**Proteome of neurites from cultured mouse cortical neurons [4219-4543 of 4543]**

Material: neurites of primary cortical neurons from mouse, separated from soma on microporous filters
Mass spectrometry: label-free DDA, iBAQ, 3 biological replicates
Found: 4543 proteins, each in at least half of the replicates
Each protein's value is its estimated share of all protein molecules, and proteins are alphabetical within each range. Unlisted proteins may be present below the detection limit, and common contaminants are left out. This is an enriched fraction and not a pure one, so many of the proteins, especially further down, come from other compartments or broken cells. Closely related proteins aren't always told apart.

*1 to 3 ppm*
gene	description	usual_location
Aars2	Alanine--tRNA ligase, mitochondrial	mitochondrion
Abl1	Tyrosine-protein kinase ABL1	cytoplasm and cytoskeleton
Adnp	Activity-dependent neuroprotector homeobox protein	nucleus and chromosome
Akt2	RAC-beta serine/threonine-protein kinase	cytoplasm and nucleus
Amigo1	Amphoterin-induced protein 1	cell membrane and perikaryon
Angel2	Protein angel homolog 2	
Ap3b1	AP-3 complex subunit beta-1	cytoplasmic vesicle and clathrin-coated vesicle membrane
Apc2	Adenomatous polyposis coli protein 2	cytoplasm and cytoskeleton
Arhgap12	Rho GTPase-activating protein 12	
Arhgef1	Rho guanine nucleotide exchange factor 1	cytoplasm and membrane
AW551984	von Willebrand factor A domain-containing protein 5A	
Bicd2	Protein bicaudal D homolog 2	Golgi and cytoplasm
Bsdc1	BSD domain-containing protein 1	
Ccdc186	Coiled-coil domain-containing protein 186	
Ccdc91	Coiled-coil domain-containing protein 91	membrane and Golgi
Cdc5l	Cell division cycle 5-like protein	nucleus and cytoplasm
Cdh12	Cadherin-12	cell membrane
Cdh4	Cadherin-4	cell membrane
Celsr3	Cadherin EGF LAG seven-pass G-type receptor 3	cell membrane
Chml	Rab proteins geranylgeranyltransferase component A 2	cytoplasm and cytosol
Clpx	ATP-dependent clpX-like chaperone, mitochondrial	mitochondrion
Cnnm2	Metal transporter CNNM2	cell membrane
Cnot10	CCR4-NOT transcription complex subunit 10	cytoplasm and nucleus
Coq8b	Atypical kinase COQ8B, mitochondrial	mitochondrion and cytoplasm
Crebbp	Histone lysine acetyltransferase CREBBP	cytoplasm and nucleus
Crnkl1	Crooked neck-like protein 1	nucleus
Csnk1g3	Casein kinase I isoform gamma-3	cytoplasm
Ctdp1	RNA polymerase II subunit A C-terminal domain phosphatase	nucleus and cytoplasm
Cyb5r4	Cytochrome b5 reductase 4	endoplasmic reticulum
Dalrd3	DALR anticodon-binding domain-containing protein 3	
Ddx42	ATP-dependent RNA helicase DDX42	cytoplasm and nucleus
Dhx36	ATP-dependent DNA/RNA helicase DHX36	nucleus and cytoplasm
Dhx8	ATP-dependent RNA helicase DHX8	nucleus
Dnajc10	DnaJ homolog subfamily C member 10	endoplasmic reticulum
Dnajc3	DnaJ homolog subfamily C member 3	endoplasmic reticulum
Dop1a	Protein DOP1A	Golgi
Eepd1	Endonuclease/exonuclease/phosphatase family domain-containing protein 1	
Epg5	Ectopic P granules protein 5 homolog	cytoplasm and perinuclear region
Epha10	Ephrin type-A receptor 10	cell membrane
Esyt1	Extended synaptotagmin-1	endoplasmic reticulum and cell membrane
FAM120A	Constitutive coactivator of PPAR-gamma-like protein 1	cytoplasm and cell membrane
Fam234a	Protein FAM234A	membrane
Fam234b	Protein FAM234B	membrane and Golgi
Fbxl20	F-box/LRR-repeat protein 20	cytoplasm
Fbxl4	F-box/LRR-repeat protein 4	cytoplasm and nucleus
Fhod3	FH1/FH2 domain-containing protein 3	cytoplasm and cytoskeleton
Frmpd4	FERM and PDZ domain-containing protein 4	cell projection and dendritic spine
Fstl4	Follistatin-related protein 4	secreted
Gab2	GRB2-associated-binding protein 2	cytoplasm and cell membrane
Galnt13	Polypeptide N-acetylgalactosaminyltransferase 13	Golgi
Gne	Bifunctional UDP-N-acetylglucosamine 2-epimerase/N-acetylmannosamine kinase	cytoplasm and cytosol
Golga4	Golgin subfamily A member 4	cytoplasm and Golgi
Grb14	Growth factor receptor-bound protein 14	cytoplasm and endosome membrane
Grik2	Glutamate receptor ionotropic, kainate 2	cell membrane and postsynaptic cell membrane
Grip2	Glutamate receptor interacting protein 2	
Grm4	Metabotropic glutamate receptor 4	cell membrane
Heatr6	HEAT repeat-containing protein 6	
Hectd1	E3 ubiquitin-protein ligase HECTD1	
Hnrnpk	Heterogeneous nuclear ribonucleoprotein K	
Icmt	Protein-S-isoprenylcysteine O-methyltransferase	endoplasmic reticulum
Igf2r	Cation-independent mannose-6-phosphate receptor	Golgi and endosome membrane
Ildr2	Immunoglobulin-like domain-containing receptor 2	endoplasmic reticulum and cell junction
Ints9	Integrator complex subunit 9	nucleus and cytoplasm
Irf2bp2	Interferon regulatory factor 2-binding protein 2	cytoplasm and nucleus
Itgav	Integrin alpha-V	cell membrane and cell junction
Itih5	Inter-alpha-trypsin inhibitor heavy chain H5	secreted
Itsn2	Intersectin-2	cytoplasm
Kars1	Lysine--tRNA ligase	cytoplasm and cytosol
Kcna2	Potassium voltage-gated channel subfamily A member 2	cell membrane and membrane
Kcnq3	Potassium voltage-gated channel subfamily KQT member 3	cell membrane
Kcnt2	Potassium channel subfamily T member 2	cell membrane
Klhl26	Kelch-like protein 26	
Kpna2	Importin subunit alpha-1	cytoplasm and nucleus
Ktn1	Kinectin	
Lnpep	Leucyl-cystinyl aminopeptidase	cell membrane and endomembrane system
Lrrc8d	Volume-regulated anion channel subunit LRRC8D	cell membrane and endoplasmic reticulum
Madd	MAP kinase-activating death domain protein	
Magee1	Melanoma-associated antigen E1	cytoplasm and perinuclear region
Map3k12	Mitogen-activated protein kinase kinase kinase 12	cytoplasm and cell membrane
Map3k7	Mitogen-activated protein kinase kinase kinase 7	cytoplasm and cell membrane
Med1	Mediator of RNA polymerase II transcription subunit 1	nucleus
Megf8	Multiple epidermal growth factor-like domains protein 8	membrane
Mfsd6	Major facilitator superfamily domain-containing protein 6	membrane
Mib1	E3 ubiquitin-protein ligase MIB1	cytoplasm and cytoskeleton
Miga1	Mitoguardin 1	mitochondrion
Mlip	Muscular LMNA-interacting protein	nucleus and pml body
Mmaa	Methylmalonic aciduria type A homolog, mitochondrial	mitochondrion and cytoplasm
Mrpl53	Large ribosomal subunit protein mL53	mitochondrion
Mthfd2	Bifunctional methylenetetrahydrofolate dehydrogenase/cyclohydrolase, mitochondrial	mitochondrion
Mtmr14	Phosphatidylinositol-3,5-bisphosphate 3-phosphatase MTMR14	cytoplasm
Myo5b	Unconventional myosin-Vb	cytoplasm
Myo9a	Unconventional myosin-IXa	membrane and cytoplasm
Naa10	N-alpha-acetyltransferase 10	cytoplasm and nucleus
Nbas	Neuroblastoma amplified sequence	
Neto2	Neuropilin and tolloid-like protein 2	cell membrane
Neurl4	Neuralized-like protein 4	cytoplasm and cytoskeleton
Nrbf2	Nuclear receptor-binding factor 2	nucleus and cytoplasm
Nrp2	Neuropilin-2	membrane
Nub1	NEDD8 ultimate buster 1	nucleus
Otud7a	OTU domain-containing protein 7A	cytoplasm and nucleus
Parp1	Poly [ADP-ribose] polymerase 1	chromosome and nucleus
Pcdhb14	Protocadherin beta-14	cell membrane
Pcdhga2	Protocadherin gamma A2	
Pcdhga3	Protocadherin gamma A3	
Pitpnm3	Membrane-associated phosphatidylinositol transfer protein 3	endomembrane system
Pla2g6	85/88 kDa calcium-independent phospholipase A2	cytoplasm and cell membrane
Ppip5k1	Inositol hexakisphosphate and diphosphoinositol-pentakisphosphate kinase 1	cytoplasm and cytosol
Prc1	Protein regulator of cytokinesis 1	nucleus and cytoplasm
Prorp	Mitochondrial ribonuclease P catalytic subunit	mitochondrion
Prrc2a	Protein PRRC2A	cytoplasm and nucleus
Ptgr3	Prostaglandin reductase-3	peroxisome
Ptprz1	Receptor-type tyrosine-protein phosphatase zeta	cell membrane and secreted
R3hdm1	R3H domain containing 1	
Rabep2	Rab GTPase-binding effector protein 2	cytoplasm and early endosome
Ralgps2	Ras-specific guanine nucleotide-releasing factor RalGPS2	cytoplasm and cell membrane
Rint1	RAD50-interacting protein 1	cytoplasm and endoplasmic reticulum
Rmc1	Regulator of MON1-CCZ1 complex	lysosome and late endosome membrane
Rmnd1	Required for meiotic nuclear division protein 1 homolog	mitochondrion
Rpap1	RNA polymerase II-associated protein 1	nucleus
Rpap3	RNA polymerase II-associated protein 3	
Rrbp1	Ribosome-binding protein 1	endoplasmic reticulum
Scn3a	Sodium channel protein type 3 subunit alpha	cell membrane and basal cell membrane
Scube1	Signal peptide, CUB and EGF-like domain-containing protein 1	secreted and cell membrane
Sec24a	Protein transport protein Sec24A	cytoplasmic vesicle and copii-coated vesicle membrane
Sec24d	SEC24 homolog D, COPII coat complex component	
Sema6a	Semaphorin-6A	cell membrane
Sgpl1	Sphingosine-1-phosphate lyase 1	endoplasmic reticulum
Sh3rf1	E3 ubiquitin-protein ligase SH3RF1	cytoplasm and perinuclear region
Slc12a9	Solute carrier family 12 member 9	cell membrane and lysosome
Slc1a5	Neutral amino acid transporter B(0)	cell membrane and melanosome
Slc27a1	Long-chain fatty acid transport protein 1	cell membrane and mitochondrion
Slit2	Slit homolog 2 protein	secreted
Slmap	Sarcolemmal membrane-associated protein	cell membrane and sarcolemma
Snx25	Sorting nexin-25	endosome membrane
Snx29	Sorting nexin-29	
Snx32	Sorting nexin-32	
Spata2l	Spermatogenesis-associated protein 2-like protein	
Spns1	Protein spinster homolog 1	lysosome
Srrm2	Serine/arginine repetitive matrix protein 2	nucleus
Ssrp1	FACT complex subunit SSRP1	nucleus and chromosome
Ssu72	RNA polymerase II subunit A C-terminal domain phosphatase SSU72	nucleus and cytoplasm
St8sia2	Alpha-2,8-sialyltransferase 8B	Golgi and secreted
Supt5h	Transcription elongation factor SPT5	nucleus
Supv3l1	ATP-dependent RNA helicase SUPV3L1, mitochondrial	nucleus and mitochondrion
Sybu	Syntabulin	Golgi
Syt17	Synaptotagmin-17	membrane
Tbl1x	F-box-like/WD repeat-containing protein TBL1X	nucleus
Tdrd3	Tudor domain-containing protein 3	cytoplasm and nucleus
Telo2	Telomere length regulation protein TEL2 homolog	cytoplasm and membrane
Tex10	Testis-expressed protein 10	nucleus and nucleolus
Thumpd3	tRNA (guanine(6)-N(2))-methyltransferase THUMP3	cytoplasm
Tk2	Thymidine kinase 2, mitochondrial	mitochondrion
Tmem132b	Transmembrane protein 132B	
Trabd	TraB domain-containing protein	
Trmu	Mitochondrial tRNA-specific 2-thiouridylase 1	mitochondrion
Trpm3	Transient receptor potential cation channel subfamily M member 3	cell membrane
Ttll1	Polyglutamylase complex subunit TTLL1	cytoplasm and cytoskeleton
Tulp4	Tubby-related protein 4	cytoplasm
Tut1	Speckle targeted PIP5K1A-regulated poly(A) polymerase	nucleus and nucleolus
Tut7	Terminal uridylyltransferase 7	cytoplasm
Ube2j1	Ubiquitin-conjugating enzyme E2 J1	endoplasmic reticulum
Ube3b	Ubiquitin-protein ligase E3B	postsynaptic density
Uckl1	Uridine-cytidine kinase-like 1	cytoplasm and nucleus
Usp30	Ubiquitin carboxyl-terminal hydrolase 30	mitochondrion
Usp39	Ubiquitin carboxyl-terminal hydrolase 39	nucleus
Usp43	Ubiquitin carboxyl-terminal hydrolase 43	
Wnk3	Serine/threonine-protein kinase WNK3	cytoplasm
Znf280c/Znf280d	Zinc finger protein 280C	nucleus

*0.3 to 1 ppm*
gene	name	usual_location
Abcc1	Multidrug resistance-associated protein 1	cell membrane and basolateral cell membrane
Abtb3	Ankyrin repeat- and BTB/POZ domain-containing protein 3	membrane
Aff4	AF4/FMR2 family member 4	nucleus and chromosome
Akap6	A-kinase anchor protein 6	
Akap9	A-kinase anchor protein 9	Golgi and cytoplasm
Ank2	Ankyrin-2	cytoplasm and cytoskeleton
Ankle2	Ankyrin repeat and LEM domain-containing protein 2	endoplasmic reticulum
Ankrd13a	Ankyrin repeat domain-containing protein 13A	cell membrane and late endosome
Ankrd52	Serine/threonine-protein phosphatase 6 regulatory ankyrin repeat subunit C	
Ankzf1	tRNA endonuclease ANKZF1	cytoplasm
Ap4b1	AP-4 complex subunit beta-1	Golgi
Arhgap20	Rho GTPase-activating protein 20	
Arhgef17	Rho guanine nucleotide exchange factor 17	
Btbd10	BTB/POZ domain-containing protein 10	nucleus and cytoplasm
Cdc27	Cell division cycle protein 27 homolog	nucleus and cytoplasm
Chd5	Chromodomain-helicase-DNA-binding protein 5	nucleus and chromosome
Chka	Choline kinase alpha	cytoplasm and cytosol
Cnnm1	Metal transporter CNNM1	cell membrane
Cog6	Conserved oligomeric Golgi complex subunit 6	Golgi
Cpeb2	Cytoplasmic polyadenylation element-binding protein 2	cytoplasm
Cpsf2	Cleavage and polyadenylation specificity factor subunit 2	nucleus
Crot	Peroxisomal carnitine O-octanoyltransferase	peroxisome
Cry2/Cry1	Cryptochrome-2	cytoplasm and nucleus
Ctr9	RNA polymerase-associated protein CTR9 homolog	nucleus
Cyfip1	Cytoplasmic FMR1-interacting protein 1	cytoplasm and perinuclear region
Daglb	Diacylglycerol lipase-beta	cell membrane
Ddx3y	ATP-dependent RNA helicase DDX3Y	cytoplasm and nucleus
Dicer1	Endoribonuclease Dicer	cytoplasm
Dip2c	Dip2c protein	
Dnaaf5	Dynein axonemal assembly factor 5	cytoplasm and cytoplasmic granule
Dnah2	Dynein axonemal heavy chain 2	cytoplasm and cytoskeleton
Dnah9	Dynein, axonemal, heavy chain 9	
Dnajc2	DnaJ homolog subfamily C member 2	nucleus and cytoplasm
Dstyk	Dual serine/threonine and tyrosine protein kinase	cytoplasm and cell membrane
Dync2h1	Cytoplasmic dynein 2 heavy chain 1	cytoplasm and cytoskeleton
Dzip3	E3 ubiquitin-protein ligase DZIP3	cytoplasm
Egfr	Epidermal growth factor receptor	cell membrane and endoplasmic reticulum
Eif4g1	Eukaryotic translation initiation factor 4 gamma 1	cytoplasm and nucleus
Epb41l5	Band 4.1-like protein 5	cytoplasm and cell junction
Ercc5	DNA excision repair protein ERCC-5	nucleus and chromosome
Fam185a	Protein FAM185A	
Fat1	FAT atypical cadherin 1	
Fat3	Protocadherin Fat 3	membrane
Fbxo10	F-box only protein 10	cytoplasm
Fhip1a	FHF complex subunit HOOK-interacting protein 1A	
Fhip1b	FHF complex subunit HOOK-interacting protein 1B	
Flnb	Filamin-B	cytoplasm and cell cortex
Fn1	Fibronectin	secreted and extracellular space
Galk2	N-acetylgalactosamine kinase	
Gbf1	Golgi-specific brefeldin A-resistance guanine nucleotide exchange factor 1	Golgi and endoplasmic reticulum
Gmip	GEM-interacting protein	
Golgb1	Golgin B1	
Grin2a	Glutamate receptor ionotropic, NMDA 2A	cell projection and dendritic spine
Grk3	G protein-coupled receptor kinase 3	postsynapse and presynapse
Guf1	Translation factor Guf1, mitochondrial	mitochondrion
Ift57	Intraflagellar transport protein 57 homolog	cell projection and cilium
Igf1r	Insulin-like growth factor 1 receptor	cell membrane
Inpp5e	Phosphatidylinositol polyphosphate 5-phosphatase type IV	cytoplasm and cytoskeleton
Inpp5j	Phosphatidylinositol 4,5-bisphosphate 5-phosphatase A	cytoplasm
Jmy	Junction-mediating and -regulatory protein	nucleus and cytoplasmic vesicle
Kntc1	Kinetochore-associated protein 1	cytoplasm and nucleus
Lama5	Laminin subunit alpha-5	secreted and extracellular space
Lemd2	LEM domain-containing protein 2	nucleus and cytoplasm
Lemd3	Inner nuclear membrane protein Man1	nucleus
Lrp1b	Low-density lipoprotein receptor-related protein 1B	membrane
Lrrc24	Leucine-rich repeat-containing protein 24	membrane
Lrrtm2	Leucine-rich repeat transmembrane neuronal protein 2	cell membrane and postsynaptic cell membrane
Lyst	Lysosomal-trafficking regulator	cytoplasm
Macf1	Microtubule-actin cross-linking factor 1, isoforms 1/2/3/4	cytoplasm and cytoskeleton
Mark3	MAP/microtubule affinity-regulating kinase 3	
Mdn1	Midasin	
Mfap1b/Mfap1a	Microfibrillar-associated protein 1B	nucleus
Mfn1	Mitofusin-1	mitochondrion
Mia3	Transport and Golgi organization protein 1 homolog	endoplasmic reticulum
Mki67	Proliferation marker protein Ki-67	chromosome and nucleus
Mtcl2	Microtubule cross-linking factor 2	secreted and cytoplasm
N4bp1	NEDD4-binding protein 1	cytoplasm and cytosol
Nelfa	Negative elongation factor A	nucleus
Nfxl1	Nuclear transcription factor, X-box binding-like 1	
Nsun2	RNA cytosine C(5)-methyltransferase NSUN2	nucleus and nucleolus
Ntan1	Protein N-terminal asparagine amidohydrolase	cytoplasm
Oplah	5-oxoprolinase	cytoplasm and cytosol
Osbpl5	Oxysterol-binding protein-related protein 5	endoplasmic reticulum
Otud4	OTU domain-containing protein 4	cytoplasm and nucleus
Parg	Poly(ADP-ribose) glycohydrolase	nucleus
Pcdha9	Protocadherin alpha-9	cell membrane
Pcdhga11	Protocadherin gamma A11	
Pcdhgc3	Protocadherin gamma-C3	
Pde4dip	Myomegalin	cytoplasm and cytoskeleton
Pdlim5	PDZ and LIM domain protein 5	postsynaptic density and presynapse
Pdzd2	PDZ domain-containing protein 2	
Pex1	Peroxisomal ATPase PEX1	cytoplasm and cytosol
Plxdc2	Plexin domain-containing protein 2	membrane
Pnn	Pinin	nucleus and cell junction
Polrmt	DNA-directed RNA polymerase, mitochondrial	mitochondrion
Ptpn4	Tyrosine-protein phosphatase non-receptor type 4	cell membrane and cytoplasm
Rars2	Probable arginine--tRNA ligase, mitochondrial	mitochondrion
Rasa3	Ras GTPase-activating protein 3	
Rgs3	Regulator of G-protein signaling 3	cytoplasm and cell membrane
Robo2	Roundabout homolog 2	membrane
Rpa1	Replication protein A 70 kDa DNA-binding subunit	nucleus and pml body
Rrm1	Ribonucleoside-diphosphate reductase large subunit	cytoplasm
Samhd1	Deoxynucleoside triphosphate triphosphohydrolase SAMHD1	nucleus and chromosome
Sbno1	Protein strawberry notch homolog 1	nucleus
Scrib	Protein scribble homolog	cell membrane and cell junction
Sec23b	Protein transport protein Sec23B	cytoplasmic vesicle and copii-coated vesicle membrane
Sema3e	Semaphorin-3E	secreted
Sema4f	Semaphorin-4F	cell membrane and postsynaptic density
Senp7	Sentrin-specific protease 7	cytoplasm
Sh3pxd2a	SH3 and PX domain-containing protein 2A	cytoplasm and cell projection
Sipa1l2	Signal-induced proliferation-associated 1-like protein 2	
Slitrk3	SLIT and NTRK-like protein 3	membrane
Slitrk5	SLIT and NTRK-like protein 5	membrane
Smg6	Telomerase-binding protein EST1A	nucleus and nucleolus
Smg8	Nonsense-mediated mRNA decay factor SMG8	
Snx13	Sorting nexin-13	early endosome membrane
Snx14	Sorting nexin-14	lysosome and late endosome membrane
Snx19	Sorting nexin-19	early endosome membrane and cytoplasmic vesicle membrane
Sorl1	Sortilin-related receptor	Golgi and endosome membrane
Sptb	Spectrin beta chain, erythrocytic	cytoplasm and cytoskeleton
Sptlc2	Serine palmitoyltransferase 2	endoplasmic reticulum
Srbd1	S1 RNA-binding domain-containing protein 1	
Stim2	Stromal interaction molecule 2	endoplasmic reticulum
Tbc1d9	TBC1 domain family member 9	
Tcaf1	TRPM8 channel-associated factor 1	cell membrane
Thbs1	Thrombospondin-1	secreted and cell surface
Timmdc1	Complex I assembly factor TIMMDC1, mitochondrial	mitochondrion
Tmem164	Transmembrane protein 164	membrane
Triobp	TRIO and F-actin-binding protein	nucleus and cytoplasm
Ttc27	Tetratricopeptide repeat protein 27	
Tubgcp2	Gamma-tubulin complex component 2	cytoplasm and cytoskeleton
Txndc16	Thioredoxin domain-containing protein 16	secreted and endoplasmic reticulum
Ufl1	E3 UFM1-protein ligase 1	endoplasmic reticulum and cytoplasm
Unk	RING finger protein unkempt homolog	cytoplasm
Usp13	Ubiquitin carboxyl-terminal hydrolase 13	cytoplasm
Usp34	Ubiquitin carboxyl-terminal hydrolase 34	
Vwa8	von Willebrand factor A domain-containing protein 8	mitochondrion
Wnk1	Serine/threonine-protein kinase WNK1	cytoplasm and nucleus

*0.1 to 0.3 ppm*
gene	protein_name	usual_location
Armcx4	Armadillo repeat containing, X-linked 4	
Atm	Serine-protein kinase ATM	nucleus and cytoplasmic vesicle
Cemip2	Cell surface hyaluronidase	cell membrane
Crocc	Rootletin	cytoplasm and cytoskeleton
Dhx38	Pre-mRNA-splicing factor ATP-dependent RNA helicase PRP16	
Dnajb14	DnaJ homolog subfamily B member 14	endoplasmic reticulum and nucleus
Heatr1	HEAT repeat-containing protein 1	
Kcnq5	Potassium voltage-gated channel subfamily KQT member 5	cell membrane
Kdm3b	Lysine-specific demethylase 3B	nucleus
Polr1a	DNA-directed RNA polymerase I subunit RPA1	nucleus and nucleolus
Ranbp2	E3 SUMO-protein ligase RanBP2	nucleus and nuclear pore complex
Rictor	Rapamycin-insensitive companion of mTOR	cell membrane and endoplasmic reticulum
Szt2	KICSTOR complex protein SZT2	lysosome and peroxisome
Vav2	Guanine nucleotide exchange factor VAV2	
Wdr35	WD repeat-containing protein 35	cytoplasm and cytoskeleton

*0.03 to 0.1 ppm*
symbol	name	usual_location
Arhgef18	Rho guanine nucleotide exchange factor 18	cytoplasm and cytoskeleton
Efcab3	EF-hand calcium binding domain 3	
Rnf213	E3 ubiquitin-protein ligase RNF213	cytoplasm and cytosol
Ttn	Titin	cytoplasm and nucleus